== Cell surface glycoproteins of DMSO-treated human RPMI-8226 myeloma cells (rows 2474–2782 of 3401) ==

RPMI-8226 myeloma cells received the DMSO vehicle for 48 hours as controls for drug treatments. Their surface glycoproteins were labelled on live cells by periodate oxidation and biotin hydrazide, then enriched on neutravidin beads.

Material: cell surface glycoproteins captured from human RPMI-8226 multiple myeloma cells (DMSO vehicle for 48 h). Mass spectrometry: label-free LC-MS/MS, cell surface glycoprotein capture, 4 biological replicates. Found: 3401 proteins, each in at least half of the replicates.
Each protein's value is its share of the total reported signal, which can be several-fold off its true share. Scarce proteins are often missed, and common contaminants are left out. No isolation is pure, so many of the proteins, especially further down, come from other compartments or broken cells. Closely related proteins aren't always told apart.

gene	protein	abundance (ppm)	detected in	usual location
TPI1	Triosephosphate isomerase	14	3/4	cytoplasm
ORC4	Origin recognition complex subunit 4	14	4/4	nucleus
ARIH2	E3 ubiquitin-protein ligase ARIH2	14	3/4	nucleus and cytoplasm
FOXRED1	FAD-dependent oxidoreductase domain-containing protein 1	14	4/4	mitochondrion
TTYH3	Protein tweety homolog 3	14	4/4	cell membrane
SNRPE	Small nuclear ribonucleoprotein E	14	3/4	cytoplasm and cytosol
LIMD1	LIM domain-containing protein 1	14	3/4	cytoplasm and nucleus
RSRC1	Serine/Arginine-related protein 53	14	3/4	nucleus and cytoplasm
PPT1	Palmitoyl-protein thioesterase 1	14	4/4	lysosome and secreted
TBC1D4	TBC1 domain family member 4	14	3/4	cytoplasm
AK4	Adenylate kinase 4, mitochondrial	14	4/4	mitochondrion
P3H1	Prolyl 3-hydroxylase 1	14	4/4	endoplasmic reticulum and secreted
NAA10	N-alpha-acetyltransferase 10	14	4/4	cytoplasm and nucleus
GUSB	Beta-glucuronidase	14	3/4	lysosome
NEK9	Serine/threonine-protein kinase Nek9	14	3/4	cytoplasm and nucleus
TNFRSF10B	Tumor necrosis factor receptor superfamily member 10B	14	4/4	membrane
IRAG2	Inositol 1,4,5-triphosphate receptor associated 2	14	4/4	cytoplasm and endoplasmic reticulum
CAPRIN1	Caprin-1	14	2/4	cytoplasm and cytoplasmic ribonucleoprotein granule
NBEAL2	Neurobeachin-like protein 2	14	4/4	endoplasmic reticulum
DDX42	ATP-dependent RNA helicase DDX42	14	4/4	cytoplasm and nucleus
WDR70	WD repeat-containing protein 70	14	3/4	
PRUNE1	Exopolyphosphatase PRUNE1	14	4/4	cytoplasm and nucleus
RSBN1L	Lysine-specific demethylase RSBN1L	13	4/4	nucleus
NOP16	Nucleolar protein 16	13	4/4	nucleus and nucleolus
UBE2O	(E3-independent) E2 ubiquitin-conjugating enzyme	13	4/4	cytoplasm and nucleus
SYVN1	E3 ubiquitin-protein ligase synoviolin	13	3/4	endoplasmic reticulum
THOC6	THO complex subunit 6	13	4/4	nucleus
TP53BP1	TP53-binding protein 1	13	2/4	nucleus and chromosome
CBX8	Chromobox protein homolog 8	13	3/4	nucleus
RAB18	Ras-related protein Rab-18	13	2/4	endoplasmic reticulum and Golgi
PHIP	PH-interacting protein	13	3/4	nucleus
GLA	Alpha-galactosidase A	13	2/4	lysosome
RDH13	Retinol dehydrogenase 13	13	4/4	mitochondrion
SLC30A9	Proton-coupled zinc antiporter SLC30A9, mitochondrial	13	3/4	mitochondrion and nucleus
GPR108	Protein GPR108	13	3/4	Golgi
BUD13	BUD13 homolog	13	2/4	nucleus
CLASP2	CLIP-associating protein 2	13	3/4	cytoplasm and cytoskeleton
P2RY10	Putative P2Y purinoceptor 10	13	3/4	cell membrane
WFS1	Wolframin	13	3/4	endoplasmic reticulum and cytoplasmic vesicle
EFR3A	Protein EFR3 homolog A	13	4/4	cell membrane and cytoplasm
DRG1	Developmentally-regulated GTP-binding protein 1	13	4/4	nucleus and cytoplasm
TENT2	Poly(A) RNA polymerase GLD2	13	4/4	cytoplasm and nucleus
PDLIM5	PDZ and LIM domain protein 5	13	4/4	postsynaptic density and presynapse
ARFGEF1	Brefeldin A-inhibited guanine nucleotide-exchange protein 1	13	4/4	cytoplasm and perinuclear region
HMOX2	Heme oxygenase 2	13	4/4	microsome membrane and endoplasmic reticulum
RPS6KA4	Ribosomal protein S6 kinase alpha-4	13	3/4	nucleus
KIAA0319L	Dyslexia-associated protein KIAA0319-like protein	13	3/4	cytoplasmic granule membrane and Golgi
AKR1A1	Aldo-keto reductase family 1 member A1	13	3/4	cytoplasm and cytosol
PTPN23	Tyrosine-protein phosphatase non-receptor type 23	13	4/4	nucleus and cytoplasm
DHX8	ATP-dependent RNA helicase DHX8	13	4/4	nucleus
CCNL1	Cyclin-L1	13	3/4	nucleus and nucleoplasm
STAG1	Cohesin subunit SA-1	13	4/4	nucleus and chromosome
ZNF768	Zinc finger protein 768	13	3/4	nucleus and chromosome
HMGCL	Hydroxymethylglutaryl-CoA lyase, mitochondrial	13	3/4	mitochondrion and peroxisome
MTCH1	Mitochondrial carrier homolog 1	13	3/4	mitochondrion
MBD1	Methyl-CpG-binding domain protein 1	13	4/4	nucleus and chromosome
REEP5	Receptor expression-enhancing protein 5	13	3/4	endoplasmic reticulum and sarcoplasmic reticulum membrane
TRIP4	Activating signal cointegrator 1	13	4/4	nucleus and cytoplasm
DMD	Dystrophin	13	4/4	cell membrane and sarcolemma
POLR1G	DNA-directed RNA polymerase I subunit RPA34	13	3/4	nucleus and nucleolus
MRPS25	Small ribosomal subunit protein mS25	13	2/4	mitochondrion
LMAN2L	VIP36-like protein	13	3/4	endoplasmic reticulum and Golgi
XPR1	Solute carrier family 53 member 1	13	4/4	cell membrane
ZNF148	Zinc finger protein 148	13	4/4	nucleus
HPDL	4-hydroxyphenylpyruvate dioxygenase-like protein	13	4/4	mitochondrion
VPS16	Vacuolar protein sorting-associated protein 16 homolog	13	4/4	late endosome membrane and lysosome
PTPN7	Tyrosine-protein phosphatase non-receptor type 7	13	4/4	cytoplasm and cytoskeleton
SLC9A6	Sodium/hydrogen exchanger 6	13	3/4	endosome membrane and recycling endosome membrane
B4GALT1	Beta-1,4-galactosyltransferase 1	13	3/4	Golgi and cell membrane
PMS1	PMS1 protein homolog 1	13	2/4	nucleus
BABAM1	BRISC and BRCA1-A complex member 1	12	3/4	cytoplasm and nucleus
COG2	Conserved oligomeric Golgi complex subunit 2	12	4/4	Golgi
RBM10	RNA-binding protein 10	12	4/4	nucleus
USP3	Ubiquitin carboxyl-terminal hydrolase 3	12	3/4	nucleus and cytoplasm
ORC3	Origin recognition complex subunit 3	12	3/4	nucleus and chromosome
GTPBP6	Putative GTP-binding protein 6	12	3/4	
RPS6KA1	Ribosomal protein S6 kinase alpha-1	12	4/4	nucleus and cytoplasm
ST8SIA4	CMP-N-acetylneuraminate-poly-alpha-2,8-sialyltransferase	12	4/4	Golgi and secreted
IQSEC1	IQ motif and SEC7 domain-containing protein 1	12	4/4	cytoplasm and nucleus
THEM6	Protein THEM6	12	4/4	secreted
DEPTOR	DEP domain-containing mTOR-interacting protein	12	2/4	lysosome
SLCO3A1	Solute carrier organic anion transporter family member 3A1	12	3/4	basolateral cell membrane and apical cell membrane
LYPLA1	Acyl-protein thioesterase 1	12	3/4	cytoplasm and cell membrane
ERMP1	Endoplasmic reticulum metallopeptidase 1	12	3/4	endoplasmic reticulum
KPNA6	Importin subunit alpha-7	12	3/4	
SPPL2B	Signal peptide peptidase-like 2B	12	3/4	cell membrane and Golgi
OTULIN	Ubiquitin thioesterase otulin	12	3/4	cytoplasm
CCPG1	Cell cycle progression protein 1	12	4/4	cytoplasmic granule membrane
ELOVL5	Very long chain fatty acid elongase 5	12	3/4	endoplasmic reticulum and cell projection
ACAP2	Arf-GAP with coiled-coil, ANK repeat and PH domain-containing protein 2	12	3/4	cell membrane and endosome membrane
NEU1	Sialidase-1	12	4/4	lysosome and cell membrane
GFM2	Ribosome-releasing factor 2, mitochondrial	12	2/4	mitochondrion
ST3GAL6	Type 2 lactosamine alpha-2,3-sialyltransferase	12	4/4	Golgi
MED24	Mediator of RNA polymerase II transcription subunit 24	12	3/4	nucleus
FRYL	Protein furry homolog-like	12	3/4	
GALNT7	N-acetylgalactosaminyltransferase 7	12	4/4	Golgi
PIP4K2A	Phosphatidylinositol 5-phosphate 4-kinase type-2 alpha	12	3/4	cell membrane and nucleus
CDC37	Hsp90 co-chaperone Cdc37	12	2/4	cytoplasm
PLRG1	Pleiotropic regulator 1	12	2/4	nucleus
PLPP1	Phospholipid phosphatase 1	12	3/4	cell membrane and apical cell membrane
FNDC3A	Fibronectin type-III domain-containing protein 3A	12	3/4	Golgi
EIF2B1	Translation initiation factor eIF2B subunit alpha	12	4/4	cytoplasm and cytosol
TRAPPC11	Trafficking protein particle complex subunit 11	12	4/4	Golgi
NT5C3A	Cytosolic 5'-nucleotidase 3A	12	4/4	cytoplasm and endoplasmic reticulum
APH1A	Gamma-secretase subunit APH-1A	12	3/4	endoplasmic reticulum and Golgi
CUL4B	Cullin-4B	12	3/4	cytoplasm and nucleus
PIGO	GPI ethanolamine phosphate transferase 3, catalytic subunit	12	3/4	endoplasmic reticulum
RAVER1	Ribonucleoprotein PTB-binding 1	12	3/4	nucleus and cytoplasm
TXNL1	Thioredoxin-like protein 1	12	2/4	cytoplasm and nucleus
RMDN3	Regulator of microtubule dynamics protein 3	12	2/4	mitochondrion and cytoplasm
EXOSC2	Exosome complex component RRP4	12	2/4	cytoplasm and nucleus
SLC35F6	Solute carrier family 35 member F6	12	3/4	mitochondrion and lysosome
SMU1	WD40 repeat-containing protein SMU1	12	2/4	cytoplasm and nucleus
MRPL14	Large ribosomal subunit protein uL14m	12	3/4	mitochondrion
RNF20	E3 ubiquitin-protein ligase BRE1A	12	3/4	nucleus
FDPS	Farnesyl pyrophosphate synthase	12	4/4	cytoplasm
ACTR1A	Alpha-centractin	12	3/4	cytoplasm and cytoskeleton
DNM1L	Dynamin-1-like protein	12	4/4	cytoplasm and cytosol
CLUH	Clustered mitochondria protein homolog	12	3/4	cytoplasm and cytoplasmic granule
SRI	Sorcin	12	2/4	cytoplasm and sarcoplasmic reticulum membrane
SFXN2	Sideroflexin-2	12	4/4	mitochondrion
SPTLC2	Serine palmitoyltransferase 2	12	3/4	endoplasmic reticulum
SCYL3	Protein-associating with the carboxyl-terminal domain of ezrin	12	2/4	cytoplasm and Golgi
UBXN4	UBX domain-containing protein 4	12	3/4	endoplasmic reticulum and nucleus
ZNF217	Zinc finger protein 217	12	3/4	nucleus
SURF1	Surfeit locus protein 1	12	4/4	mitochondrion
TMEM263	Transmembrane protein 263	12	3/4	membrane
FLYWCH1	FLYWCH-type zinc finger-containing protein 1	12	4/4	nucleus and chromosome
SLC25A17	Peroxisomal membrane protein PMP34	12	4/4	cytoplasm and peroxisome
DHX38	Pre-mRNA-splicing factor ATP-dependent RNA helicase PRP16	12	4/4	nucleus
ANAPC10	Anaphase-promoting complex subunit 10	12	2/4	
RCOR3	REST corepressor 3	11	3/4	nucleus
PPP2R5D	Serine/threonine-protein phosphatase 2A 56 kDa regulatory subunit delta isoform	11	4/4	cytoplasm and nucleus
SLC67A1	Solute carrier family 67 member A1	11	2/4	apical cell membrane
MAGEA9	Melanoma-associated antigen 9	11	4/4	
TUBB8	Tubulin beta-8 chain	11	3/4	cytoplasm and cytoskeleton
CD82	CD82 antigen	11	3/4	cell membrane and cytoplasmic vesicle
GGH	Gamma-glutamyl hydrolase	11	4/4	secreted and extracellular space
DAZAP1	DAZ-associated protein 1	11	2/4	cytoplasm and nucleus
EIF4E	Eukaryotic translation initiation factor 4E	11	3/4	cytoplasm and p-body
DLG1	Disks large homolog 1	11	2/4	cell membrane and basolateral cell membrane
MRTO4	mRNA turnover protein 4 homolog	11	3/4	nucleus and nucleolus
RNPEP	Aminopeptidase B	11	3/4	secreted
NUDT8	Mitochondrial coenzyme A diphosphatase NUDT8	11	2/4	mitochondrion
IGSF10	Immunoglobulin superfamily member 10	11	3/4	secreted
EDEM2	ER degradation-enhancing alpha-mannosidase-like protein 2	11	2/4	endoplasmic reticulum
PDK3	[Pyruvate dehydrogenase (acetyl-transferring)] kinase isozyme 3, mitochondrial	11	3/4	mitochondrion
IFRD1	Interferon-related developmental regulator 1	11	4/4	
ABCA7	Phospholipid-transporting ATPase ABCA7	11	3/4	cell membrane and Golgi
VAMP8	Vesicle-associated membrane protein 8	11	3/4	lysosome and early endosome membrane
FANCD2	Fanconi anemia group D2 protein	11	4/4	nucleus
CAP1	Adenylyl cyclase-associated protein 1	11	4/4	cell membrane
ACTR1B	Beta-centractin	11	4/4	cytoplasm and cytoskeleton
CBFB	Core-binding factor subunit beta	11	3/4	nucleus
TERF2	Telomeric repeat-binding factor 2	11	4/4	nucleus and chromosome
PARS2	Probable proline--tRNA ligase, mitochondrial	11	4/4	mitochondrion
MYO19	Unconventional myosin-XIX	11	2/4	mitochondrion and cytoplasm
YLPM1	YLP motif-containing protein 1	11	3/4	nucleus
BZW1	eIF5-mimic protein 2	11	3/4	
ARHGAP1	Rho GTPase-activating protein 1	11	3/4	cytoplasm
DERA	Deoxyribose-phosphate aldolase	11	3/4	cytoplasm and cytoplasmic granule
MPG	DNA-3-methyladenine glycosylase	11	4/4	cytoplasm and mitochondrion
SLC12A6	Solute carrier family 12 member 6	11	3/4	cell membrane and basolateral cell membrane
KAT8	Histone acetyltransferase KAT8	11	2/4	nucleus and chromosome
INO80	Chromatin-remodeling ATPase INO80	11	3/4	cytoplasm and nucleus
HIGD1A	HIG1 domain family member 1A, mitochondrial	11	4/4	mitochondrion
DYNC1I2	Cytoplasmic dynein 1 intermediate chain 2	11	4/4	cytoplasm and cytoskeleton
TMEM147	BOS complex subunit TMEM147	11	2/4	endoplasmic reticulum and nucleus
SEMA3C	Semaphorin-3C	11	3/4	secreted
ZNF592	Zinc finger protein 592	11	4/4	nucleus
FDFT1	Squalene synthase	11	3/4	endoplasmic reticulum
TRIM56	E3 ubiquitin-protein ligase TRIM56	11	3/4	cytoplasm
FAM174A	Membrane protein FAM174A	11	3/4	membrane
ESAM	Endothelial cell-selective adhesion molecule	11	2/4	cell junction and adherens junction
C4A/C4B	Complement C4-A	11	3/4	secreted and synapse
JMJD8	JmjC domain-containing protein 8	11	4/4	endoplasmic reticulum and cytoplasm
RRAS	Ras-related protein R-Ras	11	2/4	cell membrane
MYORG	Myogenesis-regulating glycosidase	11	3/4	nucleus and endoplasmic reticulum
NAPRT	Nicotinate phosphoribosyltransferase	11	2/4	cytoplasm and cytosol
PSMB5	Proteasome subunit beta type-5	11	3/4	cytoplasm and nucleus
LDLRAP1	Low density lipoprotein receptor adapter protein 1	11	3/4	cytoplasm
SSTR3	Somatostatin receptor type 3	11	4/4	cell membrane
SCO2	Protein SCO2 homolog, mitochondrial	11	2/4	mitochondrion
UBE2M	NEDD8-conjugating enzyme Ubc12	11	3/4	
SAMD9L	Sterile alpha motif domain-containing protein 9-like	11	3/4	early endosome and mitochondrion
TAF6L	TAF6-like RNA polymerase II p300/CBP-associated factor-associated factor 65 kDa subunit 6L	11	4/4	nucleus
RELA	Transcription factor p65	11	4/4	nucleus and cytoplasm
PGM3	Phosphoacetylglucosamine mutase	11	2/4	
SMG1	Serine/threonine-protein kinase SMG1	11	4/4	nucleus and cytoplasm
NGDN	Neuroguidin	11	4/4	nucleus and nucleolus
TMEM87A	Transmembrane protein 87A	11	2/4	cell membrane and Golgi
LSG1	Large subunit GTPase 1 homolog	11	2/4	cytoplasm and endoplasmic reticulum
UBE2G2	Ubiquitin-conjugating enzyme E2 G2	11	2/4	endoplasmic reticulum and lipid droplet
NGLY1	Peptide-N(4)-(N-acetyl-beta-glucosaminyl)asparagine amidase	11	4/4	cytoplasm
RIOX2	Ribosomal oxygenase 2	10	4/4	nucleus and nucleolus
WASF2	Actin-binding protein WASF2	10	2/4	cytoplasm and cytoskeleton
VPS8	Vacuolar protein sorting-associated protein 8 homolog	10	3/4	early endosome
REXO4	RNA exonuclease 4	10	2/4	nucleus and nucleolus
PFDN2	Prefoldin subunit 2	10	4/4	nucleus and cytoplasm
RNGTT	mRNA-capping enzyme	10	4/4	nucleus
SFSWAP	Splicing factor, suppressor of white-apricot homolog	10	2/4	nucleus
TMED1	Transmembrane emp24 domain-containing protein 1	10	3/4	cell membrane and endoplasmic reticulum
KAT7	Histone acetyltransferase KAT7	10	3/4	nucleus and chromosome
LRRC8B	Volume-regulated anion channel subunit LRRC8B	10	2/4	cell membrane and endoplasmic reticulum
DHX36	ATP-dependent DNA/RNA helicase DHX36	10	3/4	nucleus and cytoplasm
POLR1F	DNA-directed RNA polymerase I subunit RPA43	10	2/4	nucleus and nucleolus
MPST	3-mercaptopyruvate sulfurtransferase	10	3/4	cytoplasm and mitochondrion
IL4I1	L-amino-acid oxidase	10	4/4	secreted and lysosome
EXOC6	Exocyst complex component 6	10	4/4	cytoplasm and perinuclear region
EEA1	Early endosome antigen 1	10	2/4	cytoplasm and early endosome membrane
SMC6	Structural maintenance of chromosomes protein 6	10	2/4	nucleus and chromosome
FXR2	RNA-binding protein FXR2	10	3/4	cytoplasm and cytoplasmic ribonucleoprotein granule
TARBP1	tRNA (guanosine(18)-2'-O)-methyltransferase TARBP1	10	3/4	
GAGE12I/GAGE12G/GAGE12F/…	G antigen 12I	10	3/4	
CPOX	Oxygen-dependent coproporphyrinogen-III oxidase, mitochondrial	10	3/4	mitochondrion
SMC1B	Structural maintenance of chromosomes protein 1B	10	2/4	nucleus and chromosome
MED16	Mediator of RNA polymerase II transcription subunit 16	10	4/4	nucleus
BRCC3	Lys-63-specific deubiquitinase BRCC36	10	3/4	nucleus and cytoplasm
FPGS	Folylpolyglutamate synthase, mitochondrial	10	3/4	mitochondrion and cytoplasm
VARS2	Valine--tRNA ligase, mitochondrial	10	2/4	mitochondrion
CENPC	Centromere protein C	10	4/4	nucleus and chromosome
EXOSC6	Exosome complex component MTR3	10	2/4	cytoplasm and nucleus
SHCBP1	SHC SH2 domain-binding protein 1	10	4/4	midbody and cytoplasm
PHF3	PHD finger protein 3	10	2/4	
TOLLIP	Toll-interacting protein	10	3/4	cytoplasm and endosome
AASDHPPT	L-aminoadipate-semialdehyde dehydrogenase-phosphopantetheinyl transferase	10	4/4	cytoplasm and cytosol
LENG8	Leukocyte receptor cluster member 8	10	2/4	
TMEM245	Transmembrane protein 245	10	4/4	membrane
SNX27	Sorting nexin-27	10	3/4	early endosome membrane and cytoplasm
PAK1IP1	p21-activated protein kinase-interacting protein 1	10	2/4	nucleus and nucleolus
MFSD1	Lysosomal dipeptide transporter MFSD1	10	4/4	lysosome
ALDH6A1	Methylmalonate-semialdehyde/malonate-semialdehyde dehydrogenase [acylating], mitochondrial	10	2/4	mitochondrion
GET3	ATPase GET3	10	2/4	cytoplasm and endoplasmic reticulum
CCDC88B	Coiled-coil domain-containing protein 88B	10	3/4	membrane and cytoplasm
SAE1	SUMO-activating enzyme subunit 1	9.9	2/4	nucleus
WAPL	Wings apart-like protein homolog	9.9	4/4	nucleus and chromosome
EMSY	BRCA2-interacting transcriptional repressor EMSY	9.9	2/4	nucleus
MYO6	Unconventional myosin-VI	9.9	4/4	Golgi and nucleus
VPS29	Vacuolar protein sorting-associated protein 29	9.9	2/4	cytoplasm and membrane
DDX49	Probable ATP-dependent RNA helicase DDX49	9.9	4/4	nucleus and nucleolus
RPS19BP1	Active regulator of SIRT1	9.9	4/4	nucleus and nucleolus
ORC2	Origin recognition complex subunit 2	9.9	2/4	nucleus
TOPBP1	DNA topoisomerase 2-binding protein 1	9.8	4/4	nucleus and chromosome
TMEM11	Transmembrane protein 11, mitochondrial	9.8	2/4	mitochondrion
TGFBR2	TGF-beta receptor type-2	9.8	4/4	cell membrane and membrane raft
CCDC59	Thyroid transcription factor 1-associated protein 26	9.8	3/4	nucleus
PTPRF	Receptor-type tyrosine-protein phosphatase F	9.8	3/4	membrane
SEC16B	Protein transport protein Sec16B	9.7	3/4	endoplasmic reticulum and Golgi
PUS1	Pseudouridylate synthase 1 homolog	9.7	2/4	mitochondrion and nucleus
MRS2	Magnesium transporter MRS2 homolog, mitochondrial	9.7	2/4	mitochondrion
MAVS	Mitochondrial antiviral-signaling protein	9.7	3/4	mitochondrion and peroxisome
DYM	Dymeclin	9.7	4/4	cytoplasm and Golgi
XPNPEP3	Xaa-Pro aminopeptidase 3	9.7	2/4	mitochondrion and cytoplasm
CBR1	Carbonyl reductase [NADPH] 1	9.6	2/4	cytoplasm
TTI2	TELO2-interacting protein 2	9.6	3/4	
NXF1	Nuclear RNA export factor 1	9.6	4/4	nucleus and nucleoplasm
PSPC1	Paraspeckle component 1	9.6	4/4	nucleus and nucleolus
TIPRL	TIP41-like protein	9.6	3/4	cytoplasm
ST13P4/ST13/ST13P5	Putative protein FAM10A4	9.6	4/4	cytoplasm
LARP7	La-related protein 7	9.6	2/4	nucleus and nucleoplasm
API5	Apoptosis inhibitor 5	9.6	4/4	nucleus and cytoplasm
BECN1	Beclin-1	9.6	3/4	cytoplasm and Golgi
IVD	Isovaleryl-CoA dehydrogenase, mitochondrial	9.5	4/4	mitochondrion
MAP4K1	Mitogen-activated protein kinase kinase kinase kinase 1	9.5	3/4	
DPM3	Dolichol-phosphate mannosyltransferase subunit 3	9.5	2/4	endoplasmic reticulum
SLC15A4	Solute carrier family 15 member 4	9.5	4/4	lysosome and endosome membrane
MTPN	Myotrophin	9.5	4/4	cytoplasm and nucleus
C18orf21	UPF0711 protein C18orf21	9.5	3/4	
TPM4	Tropomyosin alpha-4 chain	9.4	3/4	cytoplasm and cytoskeleton
CCDC127	Coiled-coil domain-containing protein 127	9.4	4/4	
ARMT1	Damage-control phosphatase ARMT1	9.4	3/4	
PRKAA1	5'-AMP-activated protein kinase catalytic subunit alpha-1	9.4	4/4	cytoplasm and nucleus
ZC3H13	Zinc finger CCCH domain-containing protein 13	9.4	2/4	nucleus and nucleoplasm
GALNT6	Polypeptide N-acetylgalactosaminyltransferase 6	9.4	4/4	Golgi
THOC7	THO complex subunit 7	9.4	3/4	cytoplasm and nucleus
MAGOHB/MAGOH	Protein mago nashi homolog 2	9.4	2/4	nucleus
DDX11	ATP-dependent DNA helicase DDX11	9.4	3/4	nucleus and nucleolus
ANAPC2	Anaphase-promoting complex subunit 2	9.4	4/4	
ETV6	Transcription factor ETV6	9.4	3/4	nucleus
PPIP5K2	Inositol hexakisphosphate and diphosphoinositol-pentakisphosphate kinase 2	9.3	4/4	cytoplasm and cytosol
ANO9	Anoctamin-9	9.3	4/4	cell membrane and endoplasmic reticulum
CDKAL1	Threonylcarbamoyladenosine tRNA methylthiotransferase	9.3	4/4	endoplasmic reticulum
XXYLT1	Xyloside xylosyltransferase 1	9.3	4/4	endoplasmic reticulum
GPD1	Glycerol-3-phosphate dehydrogenase [NAD(+)], cytoplasmic	9.3	3/4	cytoplasm
WWP2	NEDD4-like E3 ubiquitin-protein ligase WWP2	9.3	4/4	nucleus
ERCC2	General transcription and DNA repair factor IIH helicase subunit XPD	9.3	3/4	nucleus and cytoplasm
SRPK2	SRSF protein kinase 2	9.3	3/4	cytoplasm and nucleus
NLRP2	NACHT, LRR and PYD domains-containing protein 2	9.3	3/4	cytoplasm
BPNT2	Golgi-resident adenosine 3',5'-bisphosphate 3'-phosphatase	9.2	2/4	Golgi
NEU3	Sialidase-3	9.2	4/4	cell membrane and membrane
AFG2A	ATPase family gene 2 protein homolog A	9.2	4/4	cytoplasm and mitochondrion
GPI	Glucose-6-phosphate isomerase	9.2	3/4	cytoplasm and secreted
HTATSF1	17S U2 SnRNP complex component HTATSF1	9.2	2/4	nucleus and chromosome
GPX4	Phospholipid hydroperoxide glutathione peroxidase GPX4	9.2	2/4	mitochondrion and cytoplasm
DCP2	m7GpppN-mRNA hydrolase	9.1	3/4	cytoplasm and p-body
SLC25A33	Solute carrier family 25 member 33	9.1	3/4	mitochondrion
HAT1	Histone acetyltransferase type B catalytic subunit	9.1	3/4	nucleus and mitochondrion
PARN	Poly(A)-specific ribonuclease PARN	9.1	2/4	nucleus and cytoplasm
C1orf159	Uncharacterized protein C1orf159	9	3/4	membrane
PSMA2	Proteasome subunit alpha type-2	9	2/4	cytoplasm and nucleus
PM20D2	Xaa-Arg dipeptidase	9	3/4	
CNOT11	CCR4-NOT transcription complex subunit 11	9	3/4	cytoplasm and nucleus
TMEM120A	Transmembrane protein 120A	9	3/4	cell membrane and nucleus
TRNT1	CCA tRNA nucleotidyltransferase 1, mitochondrial	9	3/4	mitochondrion and cytoplasm
SGPL1	Sphingosine-1-phosphate lyase 1	9	3/4	endoplasmic reticulum
XPO6	Exportin-6	9	2/4	nucleus and cytoplasm
SUPT4H1	Transcription elongation factor SPT4	8.9	2/4	nucleus
EXD2	Exonuclease 3'-5' domain-containing protein 2	8.9	3/4	mitochondrion and nucleus
PRRC2A	Protein PRRC2A	8.9	2/4	cytoplasm and nucleus